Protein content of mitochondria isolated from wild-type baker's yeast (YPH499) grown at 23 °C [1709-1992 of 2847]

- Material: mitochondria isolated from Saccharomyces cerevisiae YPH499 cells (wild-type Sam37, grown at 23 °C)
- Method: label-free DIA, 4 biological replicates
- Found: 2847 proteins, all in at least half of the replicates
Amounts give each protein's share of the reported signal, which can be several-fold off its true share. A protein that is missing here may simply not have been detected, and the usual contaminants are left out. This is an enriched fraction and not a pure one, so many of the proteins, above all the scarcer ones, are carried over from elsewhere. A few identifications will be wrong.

| Gene name | Abundance (ppm) |
| --- | --- |
| CCT4 | 20 |
| HRK1 | 20 |
| PUS9 | 20 |
| MAP2 | 20 |
| GDB1 | 20 |
| YPL077C | 20 |
| JIP4 | 20 |
| FRD1 | 20 |
| ADE1 | 20 |
| FMN1 | 20 |
| STH1 | 20 |
| RLP7 | 20 |
| ASI3 | 20 |
| DAK1 | 20 |
| RPL16A | 20 |
| SPT5 | 20 |
| CUB1 | 20 |
| MDM32 | 20 |
| PRE8 | 20 |
| CHS7 | 20 |
| ALG7 | 20 |
| CDC28 | 20 |
| NAP1 | 20 |
| EMC3 | 20 |
| LAS21 | 19 |
| HTD2 | 19 |
| CRH1 | 19 |
| DSC2 | 19 |
| OST5 | 19 |
| SPC29 | 19 |
| DBP2 | 19 |
| CBP1 | 19 |
| FUN12 | 19 |
| IRC24 | 19 |
| NPR1 | 19 |
| ARO8 | 19 |
| NUP2 | 19 |
| SGF73 | 19 |
| GAT1 | 19 |
| TAF9 | 19 |
| SPC110 | 19 |
| MME1 | 19 |
| YHR127W | 19 |
| PEX22 | 19 |
| AKR1 | 19 |
| MVD1 | 19 |
| CDC21 | 19 |
| NQM1 | 19 |
| BOI1 | 19 |
| AXL2 | 19 |
| TIF5 | 19 |
| KIN1 | 19 |
| YPT53 | 19 |
| MSS4 | 19 |
| IOC3 | 19 |
| AXL1 | 19 |
| NIT2 | 19 |
| RSC3 | 19 |
| RCR1 | 19 |
| LNP1 | 19 |
| VPH2 | 19 |
| YHR020W | 19 |
| TAF10 | 19 |
| HSL1 | 19 |
| CGI121 | 19 |
| YKL100C | 19 |
| YGL082W | 19 |
| UBX3 | 19 |
| RER2 | 19 |
| LIA1 | 19 |
| ZRG17 | 18 |
| NHP10 | 18 |
| PGC1 | 18 |
| YML020W | 18 |
| ADI1 | 18 |
| ORM2 | 18 |
| SLM2 | 18 |
| COP1 | 18 |
| GSY1 | 18 |
| COX17 | 18 |
| NOP2 | 18 |
| LSB6 | 18 |
| GLN1 | 18 |
| ALG5 | 18 |
| OPI1 | 18 |
| ADE6 | 18 |
| ITC1 | 18 |
| POF1 | 18 |
| NAB2 | 18 |
| PTK2 | 18 |
| SUC2 | 18 |
| DBR1 | 18 |
| POL12 | 18 |
| ASN1 | 18 |
| CPR6 | 18 |
| OSW7 | 18 |
| LDH1 | 18 |
| RPN11 | 18 |
| HTL1 | 18 |
| DCS1 | 18 |
| AKL1 | 18 |
| BUD4 | 18 |
| PRE10 | 18 |
| THO1 | 18 |
| CCW14 | 18 |
| CBS2 | 18 |
| YER079W | 18 |
| SAC7 | 18 |
| RFA2 | 18 |
| YEH2 | 18 |
| YOL098C | 18 |
| CAF4 | 18 |
| MDR1 | 18 |
| BZZ1 | 17 |
| SEC14 | 17 |
| GLC8 | 17 |
| WRS1 | 17 |
| FAR7 | 17 |
| SFM1 | 17 |
| ARP3 | 17 |
| DOT5 | 17 |
| MDM36 | 17 |
| YFR006W | 17 |
| AI4 | 17 |
| HUA1 | 17 |
| AIM33 | 17 |
| CEX1 | 17 |
| RRG1 | 17 |
| LAM4 | 17 |
| VAC7 | 17 |
| SMF3 | 17 |
| TRM2 | 17 |
| YLR173W | 17 |
| PPT2 | 17 |
| YLR407W | 17 |
| SDL1 | 17 |
| RPT2 | 17 |
| DBP3 | 17 |
| ANT1 | 17 |
| EMP46 | 17 |
| UBX7 | 17 |
| CCT5 | 17 |
| BIG1 | 17 |
| END3 | 17 |
| TGL3 | 17 |
| CAB2 | 17 |
| SEC15 | 17 |
| ESBP6 | 17 |
| YSY6 | 17 |
| RPC40 | 17 |
| YCR023C | 17 |
| MGL2 | 17 |
| SGV1 | 16 |
| GTT3 | 16 |
| NNF2 | 16 |
| RPN6 | 16 |
| GRX4 | 16 |
| RPN2 | 16 |
| BET1 | 16 |
| MRX8 | 16 |
| QNS1 | 16 |
| LPX1 | 16 |
| YDL086W | 16 |
| YER156C | 16 |
| FRS1 | 16 |
| MLC1 | 16 |
| RPC10 | 16 |
| DSL1 | 16 |
| GPX2 | 16 |
| RPB2 | 16 |
| COS9 | 16 |
| SDS23 | 16 |
| GGA1 | 16 |
| URA1 | 16 |
| TAF2 | 16 |
| TDA5 | 16 |
| CTR1 | 16 |
| RPS21A | 16 |
| SOP4 | 16 |
| RPA135 | 16 |
| HRD1 | 16 |
| VPS20 | 16 |
| MFM1 | 16 |
| RPL9B | 16 |
| RPT3 | 16 |
| MAK11 | 16 |
| AVO2 | 16 |
| MPS2 | 15 |
| RGA2 | 15 |
| GCS1 | 15 |
| PFK26 | 15 |
| CAB3 | 15 |
| YPL150W | 15 |
| UPS1 | 15 |
| YDL180W | 15 |
| PFA3 | 15 |
| MCM5 | 15 |
| GYP7 | 15 |
| YMR087W | 15 |
| SPG4 | 15 |
| DUF1 | 15 |
| RBL2 | 15 |
| ENT5 | 15 |
| VMA7 | 15 |
| UTP7 | 15 |
| SAK1 | 15 |
| SXM1 | 15 |
| TRP5 | 15 |
| PER1 | 15 |
| CST6 | 15 |
| PTP1 | 15 |
| RPL33A | 15 |
| PST1 | 15 |
| SMI1 | 15 |
| RSC58 | 15 |
| TIF35 | 15 |
| POG1 | 15 |
| IES1 | 15 |
| OSH3 | 15 |
| DBP5 | 15 |
| OCH1 | 15 |
| MHP1 | 15 |
| TOP1 | 15 |
| CHS5 | 15 |
| TRX1 | 15 |
| EMP70 | 15 |
| ADE12 | 15 |
| SEC27 | 15 |
| SUP35 | 15 |
| CHS3 | 15 |
| YDL199C | 15 |
| IRC3 | 15 |
| ISW2 | 15 |
| TOS7 | 15 |
| MRS6 | 15 |
| RPL30 | 15 |
| RFA1 | 14 |
| UBC9 | 14 |
| TGL1 | 14 |
| SHP1 | 14 |
| ENT2 | 14 |
| YAR1 | 14 |
| PPH21/PPH22 | 14 |
| SEC26 | 14 |
| GCD11 | 14 |
| PEX25 | 14 |
| TAF5 | 14 |
| TAF6 | 14 |
| RPL36B | 14 |
| MTC4 | 14 |
| MSI1 | 14 |
| RLF2 | 14 |
| ARP8 | 14 |
| SNX4 | 14 |
| NOP12 | 14 |
| TYS1 | 14 |
| YMC2 | 14 |
| RPP2B | 14 |
| SLY1 | 14 |
| SNZ3/SNZ2 | 14 |
| TPM1 | 14 |
| URA6 | 14 |
| GRX3 | 14 |
| SPT21 | 14 |
| YSP2 | 14 |
| MOD5 | 14 |
| RTT10 | 14 |
| CDC14 | 14 |
| TPS1 | 14 |
| FRS2 | 14 |
| NPL4 | 14 |
| HST2 | 14 |
| IRE1 | 14 |
| RTG3 | 14 |
| PSP1 | 14 |
| GPI8 | 14 |
| HBT1 | 14 |
| SHE4 | 14 |
| DPB4 | 14 |
| PPN2 | 14 |
| BBP1 | 14 |
| PEX31 | 14 |
| YMR226C | 14 |
| FAR3 | 14 |